## MXAN_6790 – GST N-terminal domain-containing protein in Myxococcus xanthus

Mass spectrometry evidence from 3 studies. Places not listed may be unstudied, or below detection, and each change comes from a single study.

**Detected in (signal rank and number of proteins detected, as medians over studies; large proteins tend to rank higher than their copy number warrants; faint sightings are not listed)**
• cultured cells — no. 2100 of 4300 (3 studies, 550 to 2400)

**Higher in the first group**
• ddiA deletion vs wild type — exponentially growing suspension cultures of Myxococcus xanthus DK1622 in CTT medium — 1.7x (n=4)
• ddiA deletion vs wild type, both treated with mitomycin C for 5 h — exponentially growing suspension cultures of Myxococcus xanthus DK1622 in CTT medium — 1.6x (n=4)